# Bos taurus IGBP1 IGBP1 protein

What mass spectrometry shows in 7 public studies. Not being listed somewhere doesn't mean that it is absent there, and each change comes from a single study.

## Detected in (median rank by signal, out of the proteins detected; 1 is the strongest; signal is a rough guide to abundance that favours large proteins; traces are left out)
- sperm	no. 780 of 1700 (3 studies, 630 to 800)
- anterior pituitary	no. 1800 of 3800 (1 study)
- granulosa cells	no. 2000 of 4100 (1 study)
- testis	no. 2700 of 4400 (1 study)

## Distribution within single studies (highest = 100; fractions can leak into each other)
- oviduct decellularized extracellular matrix 100, endometrium decellularized extracellular matrix 80, ovarian medulla decellularized extracellular matrix 38